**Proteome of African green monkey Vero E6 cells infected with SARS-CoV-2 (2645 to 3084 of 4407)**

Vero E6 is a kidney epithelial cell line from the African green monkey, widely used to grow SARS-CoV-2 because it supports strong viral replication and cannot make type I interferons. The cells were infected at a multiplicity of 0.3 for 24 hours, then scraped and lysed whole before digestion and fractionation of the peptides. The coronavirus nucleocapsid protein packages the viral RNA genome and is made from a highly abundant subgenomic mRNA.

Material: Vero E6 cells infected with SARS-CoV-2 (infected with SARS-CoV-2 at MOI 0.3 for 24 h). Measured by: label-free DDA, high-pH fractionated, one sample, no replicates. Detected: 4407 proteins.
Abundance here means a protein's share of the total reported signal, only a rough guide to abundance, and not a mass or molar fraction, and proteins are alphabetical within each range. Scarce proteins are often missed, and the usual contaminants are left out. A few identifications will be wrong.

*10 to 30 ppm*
* A0A0D9QXJ8 – UDENN domain-containing protein
* A0A0D9R1T3 – Acidic leucine-rich nuclear phosphoprotein 32 family member
* A0A0D9R291 – MI domain-containing protein
* A0A0D9R8S9 – Protein phosphatase 1 regulatory inhibitor subunit 2
* A0A0D9RAW2 – Nascent polypeptide-associated complex subunit alpha-like UBA domain-containing protein
* A0A0D9RIC6 – Acylphosphatase
* A0A0D9RNI3 – Phosphatidylinositol transfer protein alpha isoform
* A0A0D9RNW6 – glycerol kinase
* A0A0D9RPV3 – PDZ domain-containing protein
* A0A0D9RW73 – 3-oxoacid CoA-transferase 1
* A0A0D9RX11 – Tubulin beta chain
* A0A0D9RYK7 – Actin gamma 1
* A0A0D9S1W9 – SH3 domain-containing protein
* A0A0D9S374 – PID domain-containing protein
* A0A0D9S640 – Transcription termination factor 2
* A0A0D9S944 – Actin-related protein 2/3 complex subunit 3
* A0A0D9SAS7 – PX domain-containing protein
* A0A0D9SAY1 – Mitochondrial ribosomal protein S36
* A0A0D9SC08 – Interferon-inducible double-stranded RNA-dependent protein kinase activator A
* A0A0D9SDI7 – Uncharacterized protein
* A0A0D9SDP4 – Large ribosomal subunit protein bL20m
* A0A0D9SDX5 – WD repeat-containing protein 89
* AAR2 – AAR2 splicing factor
* AASDHPPT – Aminoadipate-semialdehyde dehydrogenase-phosphopantetheinyl transferase
* ABCB7 – ATP binding cassette subfamily B member 7
* ABCC2 – ATP binding cassette subfamily C member 2
* ABCD3 – ATP binding cassette subfamily D member 3
* ACE2 – Angiotensin-converting enzyme
* ACOT13 – Acyl-CoA thioesterase 13
* ACP2 – Acid phosphatase 2, lysosomal
* ADARB1 – Adenosine deaminase RNA specific B1
* ADO – 2-aminoethanethiol dioxygenase
* AFTPH – Aftiphilin
* AGPAT1 – 1-acyl-sn-glycerol-3-phosphate acyltransferase
* AIDA – Axin interactor, dorsalization associated
* AKAP8 – A-kinase anchoring protein 8
* AKT1 – Non-specific serine/threonine protein kinase
* ALKBH5 – AlkB homolog 5, RNA demethylase
* ALPK2 – Alpha kinase 2
* ANAPC1 – Anaphase promoting complex subunit 1
* ANKRD17 – Ankyrin repeat domain 17
* APOO – MICOS complex subunit
* ARFGAP1 – ADP ribosylation factor GTPase activating protein 1
* ARFGEF1 – ADP ribosylation factor guanine nucleotide exchange factor 1
* ARHGEF28 – Rho guanine nucleotide exchange factor 28
* ARID1A – AT-rich interaction domain 1A
* ARID2 – AT-rich interaction domain 2
* ARL1 – ADP ribosylation factor like GTPase 1
* ARMC10 – Armadillo repeat containing 10
* ARMC6 – Armadillo repeat containing 6
* ARMCX3 – Armadillo repeat containing X-linked 3
* ATG4C – Cysteine protease
* ATN1 – Atrophin 1
* ATP11A – Phospholipid-transporting ATPase
* ATP5MD – ATP synthase membrane subunit DAPIT
* ATP5ME – ATP synthase membrane subunit e
* ATP6AP2 – ATPase H+ transporting accessory protein 2
* ATP6V1F – V-type proton ATPase subunit F
* ATP8 – ATP synthase protein 8
* ATRX – ATRX chromatin remodeler
* B2M – Beta-2-microglobulin
* B4GALNT2 – Beta-1,4-N-acetyl-galactosaminyltransferase 2
* B4GAT1 – Beta-1,4-glucuronyltransferase 1
* BABAM2 – BRISC and BRCA1-A complex member 2
* BAD – BCL2 associated agonist of cell death
* BAG3 – BCL2 associated athanogene 3
* BAK1 – BCL2 antagonist/killer 1
* BCKDK – Protein-serine/threonine kinase
* BCS1L – BCS1 homolog, ubiquinol-cytochrome c reductase complex chaperone
* C3 – Complement C3
* C8orf33 – Chromosome 8 open reading frame 33
* CAB39 – Calcium binding protein 39
* CAMK2G – Calcium/calmodulin dependent protein kinase II gamma
* CAMLG – Calcium signal-modulating cyclophilin ligand
* CASP7 – Caspase 7
* CBR4 – Carbonyl reductase 4
* CBX8 – Chromobox 8
* CCDC127 – Coiled-coil domain containing 127
* CD3EAP – CD3e molecule associated protein
* CD9 – CD9 antigen
* CDH16 – Cadherin 16
* CDS2 – Phosphatidate cytidylyltransferase
* CFAP20 – Cilia and flagella associated protein 20
* CHAF1B – Chromatin assembly factor 1 subunit B
* CHAMP1 – Chromosome alignment maintaining phosphoprotein 1
* CHMP1A – Charged multivesicular body protein 1A
* CHTF18 – Chromosome transmission fidelity factor 18
* CIAO2B – Cytosolic iron-sulfur assembly component 2B
* CISD3 – CDGSH iron sulfur domain 3
* CLIP2 – CAP-Gly domain containing linker protein 2
* CMTM6 – CKLF like MARVEL transmembrane domain containing 6
* COG6 – Conserved oligomeric Golgi complex subunit 6
* COMMD9 – COMM domain containing 9
* COMTD1 – Catechol-O-methyltransferase domain containing 1
* COPG2 – Coatomer subunit gamma
* COQ5 – 2-methoxy-6-polyprenyl-1,4-benzoquinol methylase, mitochondrial
* CPD – Carboxypeptidase D
* CRAT – Carnitine O-acetyltransferase
* CTBP1 – C-terminal binding protein 1
* CTCF – CCCTC-binding factor
* CTSC – Cathepsin C
* CUL9 – Cullin 9
* CYBC1 – Cytochrome b-245 chaperone 1
* CYBRD1 – Cytochrome b reductase 1
* CYP20A1 – Cytochrome P450 family 20 subfamily A member 1
* DAD1 – Dolichyl-diphosphooligosaccharide--protein glycosyltransferase subunit DAD1
* DBR1 – Debranching RNA lariats 1
* DCTN3 – Dynactin subunit 3
* DCTN5 – Dynactin subunit 5
* DCTPP1 – dCTP pyrophosphatase 1
* DDRGK1 – DDRGK domain containing 1
* DDX10 – DEAD-box helicase 10
* DDX24 – DEAD-box helicase 24
* DDX56 – DEAD-box helicase 56
* DENND4C – DENN domain containing 4C
* DHX16 – DEAH-box helicase 16
* DHX38 – DEAH-box helicase 38
* DNAJB12 – DnaJ heat shock protein family (Hsp40) member B12
* DNAJC17 – DnaJ heat shock protein family (Hsp40) member C17
* DNAJC7 – DnaJ heat shock protein family (Hsp40) member C7
* DPP9 – Dipeptidyl peptidase 9
* DR1 – Down-regulator of transcription 1
* DTNB – Dystrobrevin
* DUT – Deoxyuridine triphosphatase
* ECHDC3 – Enoyl-CoA hydratase domain containing 3
* ECSIT – ECSIT signalling integrator
* EFNB1 – Ephrin B1
* EIF2B2 – Eukaryotic translation initiation factor 2B subunit beta
* EIF2B3 – Eukaryotic translation initiation factor 2B subunit gamma
* EIF4G3 – Eukaryotic translation initiation factor 4 gamma 3
* ELMOD2 – ELMO domain containing 2
* ELP3 – Elongator complex protein 3
* EML1 – EMAP like 1
* EPB41L5 – Erythrocyte membrane protein band 4.1 like 5
* EPHA2 – EPH receptor A2
* EPHX2 – Epoxide hydrolase 2
* ERAL1 – Era like 12S mitochondrial rRNA chaperone 1
* ERBB2 – Receptor protein-tyrosine kinase
* ERCC2 – ERCC excision repair 2, TFIIH core complex helicase subunit
* EXOC2 – Exocyst complex component 2
* EXOC3 – Exocyst complex component 3
* FAM162A – Family with sequence similarity 162 member A
* FHL2 – Four and a half LIM domains 2
* FIS1 – Mitochondrial fission 1 protein
* FLAD1 – FAD synthase
* FNBP1L – Formin binding protein 1 like
* FSD1 – Fibronectin type III and SPRY domain containing 1
* FTCD – Formimidoyltransferase cyclodeaminase
* GALNS – Galactosamine (N-acetyl)-6-sulfatase
* GATD1 – Glutamine amidotransferase like class 1 domain containing 1
* GET4 – Guided entry of tail-anchored proteins factor 4
* GID8 – GID complex subunit 8 homolog
* GLIPR2 – GLI pathogenesis related 2
* GNA11 – G protein subunit alpha 11
* GNE – Glucosamine (UDP-N-acetyl)-2-epimerase/N-acetylmannosamine kinase
* GNPNAT1 – Glucosamine 6-phosphate N-acetyltransferase
* GOLGA4 – Golgin A4
* GORASP2 – Golgi reassembly stacking protein 2
* GPHN – Molybdopterin molybdenumtransferase
* GPRC5B – G protein-coupled receptor class C group 5 member B
* GRIPAP1 – GRIP1 associated protein 1
* GSTZ1 – Glutathione S-transferase zeta 1
* GTF3C1 – General transcription factor IIIC subunit 1
* GTF3C4 – General transcription factor IIIC subunit 4
* GTF3C5 – General transcription factor IIIC subunit 5
* GUSB – Beta-glucuronidase
* HAUS5 – HAUS augmin like complex subunit 5
* HDAC6 – Histone deacetylase 6
* HDDC2 – HD domain containing 2
* HDGFL3 – HDGF like 3
* HERC4 – HECT and RLD domain containing E3 ubiquitin protein ligase 4
* HIRIP3 – HIRA interacting protein 3
* HIST1H1C – Histone cluster 1 H1 family member c
* HK1 – Hexokinase 1
* HLTF – Helicase like transcription factor
* HMG20A – High mobility group 20A
* HOOK1 – Hook microtubule tethering protein 1
* HSPA14 – Heat shock protein family A (Hsp70) member 14
* IMP4 – IMP U3 small nucleolar ribonucleoprotein 4
* INTS1 – Integrator complex subunit 1
* INTS5 – Integrator complex subunit 5
* IRF2BPL – Interferon regulatory factor 2 binding protein like
* IRF3 – Interferon regulatory factor 3
* ISY1 – Pre-mRNA-splicing factor ISY1 homolog
* ITGA2 – Integrin subunit alpha 2
* ITGB5 – Integrin beta
* ITPR1 – Inositol 1,4,5-trisphosphate receptor type 1
* JMJD6 – Jumonji domain containing 6, arginine demethylase and lysine hydroxylase
* JUP – Junction plakoglobin
* KNOP1 – Lysine rich nucleolar protein 1
* LAMTOR2 – Late endosomal/lysosomal adaptor, MAPK and MTOR activator 2
* LCLAT1 – Lysocardiolipin acyltransferase 1
* LIMD2 – LIM domain containing 2
* LLGL1 – LLGL scribble cell polarity complex component 1
* LLPH – LLP homolog, long-term synaptic facilitation factor
* LNPEP – Leucyl and cystinyl aminopeptidase
* LOXL1 – Lysyl oxidase like 1
* LPGAT1 – Lysophosphatidylglycerol acyltransferase 1
* LRWD1 – Leucine rich repeats and WD repeat domain containing 1
* LSM1 – U6 snRNA-associated Sm-like protein LSm1
* LSM14A – LSM14A mRNA processing body assembly factor
* LSM6 – LSM6 homolog, U6 small nuclear RNA and mRNA degradation associated
* LSM8 – U6 snRNA-associated Sm-like protein LSm8
* LUC7L – LUC7 like
* LYPLA2 – Lysophospholipase 2
* MACROD1 – Mono-ADP ribosylhydrolase 1
* MAD1L1 – Mitotic arrest deficient 1 like 1
* MAN1B1 – alpha-1,2-Mannosidase
* MANBA – Mannosidase beta
* MAP1S – Microtubule associated protein 1S
* MAP2K1 – Mitogen-activated protein kinase kinase 1
* MAP2K3 – Mitogen-activated protein kinase kinase 3
* MAP4K5 – Mitogen-activated protein kinase kinase kinase kinase 5
* MAP7D1 – MAP7 domain containing 1
* MAPRE2 – Microtubule associated protein RP/EB family member 2
* MARC2 – Mitochondrial amidoxime reducing component 2
* MBD2 – Methyl-CpG binding domain protein 2
* MBOAT7 – Membrane bound O-acyltransferase domain containing 7
* MCMBP – Minichromosome maintenance complex binding protein
* METTL3 – Methyltransferase like 3
* MFF – Mitochondrial fission factor
* MFSD10 – Major facilitator superfamily domain containing 10
* MICAL1 – Microtubule associated monooxygenase, calponin and LIM domain containing 1
* MICAL3 – Microtubule associated monooxygenase, calponin and LIM domain containing 3
* MIPEP – Mitochondrial intermediate peptidase
* MPI – Mannose-6-phosphate isomerase
* MRPL30 – Ribosomal_L30 domain-containing protein
* MRPL57 – Mitochondrial ribosomal protein L57
* MTHFD1L – Methylenetetrahydrofolate dehydrogenase (NADP+ dependent) 1 like
* MTMR1 – Myotubularin related protein 1
* MTPAP – Mitochondrial poly(A) polymerase
* MTPN – Myotrophin
* MTX1 – Metaxin 1
* MYLK – Myosin light chain kinase
* NAGA – Alpha-galactosidase
* NAGK – N-acetylglucosamine kinase
* NAGLU – N-acetyl-alpha-glucosaminidase
* NANP – N-acetylneuraminic acid phosphatase
* NARS2 – Asparaginyl-tRNA synthetase 2, mitochondrial
* NBN – Nibrin
* NCEH1 – Neutral cholesterol ester hydrolase 1
* NCSTN – Nicastrin
* NDC1 – NDC1 transmembrane nucleoporin
* NDUFB6 – NADH:ubiquinone oxidoreductase subunit B6
* NELFB – Negative elongation factor complex member B
* NFU1 – NFU1 iron-sulfur cluster scaffold
* NGDN – Neuroguidin
* NLRX1 – NLR family member X1
* NOC3L – Nucleolar complex protein 3 homolog
* NOL10 – Nucleolar protein 10
* NPTN – Neuroplastin
* NQO2 – N-ribosyldihydronicotinamide:quinone reductase 2
* NSUN5 – NOP2/Sun RNA methyltransferase 5
* NT5C3B – 5-nucleotidase
* NT5DC1 – 5-nucleotidase domain containing 1
* NT5DC2 – 5-nucleotidase domain containing 2
* NUDT16 – Nudix hydrolase 16
* NUP188 – Nucleoporin 188
* NUP43 – Nucleoporin 43
* NUP58 – Nucleoporin 58
* ODR4 – Odr-4 GPCR localization factor homolog
* OGT – O-linked N-acetylglucosamine (GlcNAc) transferase
* ORMDL3 – ORM1-like protein
* OSGEP – Probable tRNA N6-adenosine threonylcarbamoyltransferase
* OXSM – 3-oxoacyl-[acyl-carrier-protein] synthase, mitochondrial
* PAK1 – Non-specific serine/threonine protein kinase
* PARD3 – Par-3 family cell polarity regulator
* PARP3 – Poly [ADP-ribose] polymerase
* PARS2 – Prolyl-tRNA synthetase 2, mitochondrial
* PBXIP1 – PBX homeobox interacting protein 1
* PDCD4 – Programmed cell death 4
* PDIA5 – Protein disulfide isomerase family A member 5
* PDLIM2 – PDZ and LIM domain 2
* PEX14 – Peroxisomal biogenesis factor 14
* PFDN4 – Prefoldin subunit 4
* PFKFB2 – 6-phosphofructo-2-kinase/fructose-2,6-biphosphatase 2
* PHLDB1 – Pleckstrin homology like domain family B member 1
* PHYHIPL – Phytanoyl-CoA 2-hydroxylase interacting protein like
* PI4KA – Phosphatidylinositol 4-kinase alpha
* PIH1D1 – PIH1 domain containing 1
* PITPNM1 – Phosphatidylinositol transfer protein membrane associated 1
* PLGRKT – Plasminogen receptor with a C-terminal lysine
* POLG – DNA polymerase gamma, catalytic subunit
* POLR1C – RNA polymerase I and III subunit C
* PPIH – Peptidyl-prolyl cis-trans isomerase
* PPP1R18 – Protein phosphatase 1 regulatory subunit 18
* PPP1R8 – Protein phosphatase 1 regulatory subunit 8
* PPP4R1 – Protein phosphatase 4 regulatory subunit 1
* PPWD1 – Peptidylprolyl isomerase domain and WD repeat containing 1
* PRCC – Proline rich mitotic checkpoint control factor
* PREPL – Prolyl endopeptidase like
* PRKCI – Protein kinase C
* PSMB7 – Proteasome subunit beta
* PSME4 – Proteasome activator subunit 4
* PTDSS2 – Phosphatidylserine synthase 2
* PTGR1 – Prostaglandin reductase 1
* PTPN14 – Tyrosine-protein phosphatase non-receptor type
* PXN – Paxillin
* QPCTL – Glutaminyl-peptide cyclotransferase like
* QTRT2 – Queuine tRNA-ribosyltransferase accessory subunit 2
* RAB3D – RAB3D, member RAS oncogene family
* RAB3GAP2 – RAB3 GTPase activating non-catalytic protein subunit 2
* RAB4A – RAB4A, member RAS oncogene family
* RAB9A – RAB9A, member RAS oncogene family
* RABEP1 – Rabaptin, RAB GTPase binding effector protein 1
* RAPH1 – Ras association (RalGDS/AF-6) and pleckstrin homology domains 1
* RASSF8 – Ras association domain family member 8
* RB1 – RB transcriptional corepressor 1
* RBM17 – RNA binding motif protein 17
* RBM33 – RNA binding motif protein 33
* RBM4B – RNA binding motif protein 4B
* RBX1 – E3 ubiquitin-protein ligase RBX1
* RCL1 – RNA terminal phosphate cyclase like 1
* RDH13 – Retinol dehydrogenase 13
* RECQL – RecQ like helicase
* REPS1 – RALBP1 associated Eps domain containing 1
* RERE – Arginine-glutamic acid dipeptide repeats
* RETREG3 – Reticulophagy regulator family member 3
* RETSAT – Retinol saturase
* RIC8A – RIC8 guanine nucleotide exchange factor A
* RMDN1 – Regulator of microtubule dynamics 1
* RNF20 – E3 ubiquitin protein ligase
* RRM2 – Ribonucleotide reductase regulatory subunit M2
* RRM2B – Ribonucleotide reductase regulatory TP53 inducible subunit M2B
* RRP15 – Ribosomal RNA processing 15 homolog
* RRP8 – Ribosomal RNA-processing protein 8
* RSF1 – Remodeling and spacing factor 1
* SCPEP1 – Carboxypeptidase
* SEC62 – SEC62 homolog, preprotein translocation factor
* SEPSECS – O-phosphoseryl-tRNA(Sec) selenium transferase
* SF3B4 – Splicing factor 3b subunit 4
* SF3B5 – Splicing factor 3B subunit 5
* SIAE – Sialic acid acetylesterase
* SIGMAR1 – Sigma non-opioid intracellular receptor 1
* SLC30A7 – Solute carrier family 30 member 7
* SLC35B2 – Solute carrier family 35 member B2
* SLC44A2 – Solute carrier family 44 member 2
* SMARCA2 – SWI/SNF related, matrix associated, actin dependent regulator of chromatin, subfamily a, member 2
* SMG8 – SMG8 nonsense mediated mRNA decay factor
* SMNDC1 – Survival motor neuron domain containing 1
* SNX9 – Sorting nexin
* SPTLC3 – Serine palmitoyltransferase long chain base subunit 3
* SRPK2 – SRSF protein kinase 2
* SRRM1 – Serine and arginine repetitive matrix 1
* SSH3 – Slingshot protein phosphatase 3
* STAT5B – Signal transducer and activator of transcription
* STK10 – Serine/threonine kinase 10
* STK3 – Serine/threonine kinase 3
* STRBP – Spermatid perinuclear RNA binding protein
* STRN3 – Striatin 3
* STX5 – Syntaxin 5
* STXBP3 – Syntaxin binding protein 3
* SUMF1 – Sulfatase modifying factor 1
* SUMF2 – Sulfatase modifying factor 2
* SUZ12 – SUZ12 polycomb repressive complex 2 subunit
* SYNJ2BP – Synaptojanin 2 binding protein
* TAMM41 – Phosphatidate cytidylyltransferase, mitochondrial
* TBC1D17 – TBC1 domain family member 17
* TBC1D23 – TBC1 domain family member 23
* TBL1X – Transducin beta like 1 X-linked
* TCEAL4 – Transcription elongation factor A like 4
* TCIRG1 – V-type proton ATPase subunit a
* TFIP11 – Tuftelin-interacting protein 11
* THOC6 – THO complex 6
* TMA16 – Translation machinery associated 16 homolog
* TMED2 – Transmembrane p24 trafficking protein 2
* TMF1 – TATA element modulatory factor 1
* TMX2 – Thioredoxin related transmembrane protein 2
* TOLLIP – Toll interacting protein
* TOR1A – Torsin family 1 member A
* TP53I11 – Tumor protein p53 inducible protein 11
* TRABD – TraB domain containing
* TRAPPC11 – Trafficking protein particle complex 11
* TRIM33 – Tripartite motif containing 33
* TRIM47 – Tripartite motif containing 47
* TRIM56 – Tripartite motif containing 56
* TRUB1 – TruB pseudouridine synthase family member 1
* UBA7 – Ubiquitin like modifier activating enzyme 7
* UBE2H – Ubiquitin conjugating enzyme E2 H
* UBE3C – Ubiquitin protein ligase E3C
* UBL4A – Ubiquitin like 4A
* UBR5 – Ubiquitin protein ligase E3 component n-recognin 5
* UHRF2 – Ubiquitin like with PHD and ring finger domains 2
* USP8 – Ubiquitin carboxyl-terminal hydrolase
* VMA21 – Vacuolar ATPase assembly integral membrane protein VMA21
* VPS29 – Vacuolar protein sorting-associated protein 29
* VPS53 – VPS53 subunit of GARP complex
* VTI1B – Vesicle transport through interaction with t-SNAREs 1B
* WASHC3 – WASH complex subunit 3
* WDR26 – WD repeat domain 26
* WDR37 – WD repeat domain 37
* WDR91 – WD repeat domain 91
* WIPF2 – WAS/WASL interacting protein family member 2
* WTAP – WT1 associated protein
* XPC – XPC complex subunit, DNA damage recognition and repair factor
* XRN1 – 5-3 exoribonuclease 1
* YARS2 – Tyrosine--tRNA ligase
* YIF1A – Yip1 interacting factor homolog A, membrane trafficking protein
* YIPF3 – Yip1 domain family member 3
* YIPF5 – Protein YIPF
* ZNF706 – Zinc finger protein 706
* ZNF787 – Zinc finger protein 787

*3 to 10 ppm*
* A0A0D9RHE8 – MARCKS-related protein
* A0A0D9S1X2 – Uncharacterized protein
* ABCB6 – ATP binding cassette subfamily B member 6 (Langereis blood group)
* ALDH1L1 – 10-formyltetrahydrofolate dehydrogenase
* APIP – Methylthioribulose-1-phosphate dehydratase
* ATAD2 – ATPase family AAA domain containing 2
* BET1 – Bet1 golgi vesicular membrane trafficking protein
* C12orf75 – Chromosome 12 open reading frame 75
* CA12 – Carbonic anhydrase 12
* CUL2 – Cullin 2
* DPH2 – 2-(3-amino-3-carboxypropyl)histidine synthase subunit 2
* FAF1 – Fas associated factor 1
* FARP1 – FERM, ARH/RhoGEF and pleckstrin domain protein 1
* GALNT7 – Polypeptide N-acetylgalactosaminyltransferase
* GOPC – PDZ domain-containing protein
* HMGCS1 – 3-hydroxy-3-methylglutaryl coenzyme A synthase
* HSD17B7 – Hydroxysteroid 17-beta dehydrogenase 7
* HSPBP1 – HSPA (Hsp70) binding protein 1
* IGFBP3 – Insulin like growth factor binding protein 3
* MED13 – Mediator of RNA polymerase II transcription subunit 13
* MPP5 – Membrane palmitoylated protein 5
* NECAP2 – NECAP endocytosis associated 2
* NUB1 – Negative regulator of ubiquitin like proteins 1
* NUSAP1 – Nucleolar and spindle associated protein 1
* P4HTM – Prolyl 4-hydroxylase, transmembrane
* PTPN1 – Tyrosine-protein phosphatase non-receptor type
* RBMS1 – RNA binding motif single stranded interacting protein 1
* RPIA – Ribose 5-phosphate isomerase A
* SCYL1 – SCY1 like pseudokinase 1
* SENP3 – ULP_PROTEASE domain-containing protein
* SHC1 – SHC adaptor protein 1
* THOC5 – THO complex 5
* TMEM209 – Transmembrane protein 209
* TTYH3 – Protein tweety homolog
* TUBGCP6 – Tubulin gamma complex associated protein 6
* WDR61 – WD repeat domain 61
* XPO4 – Exportin 4
* ZBTB40 – Zinc finger and BTB domain containing 40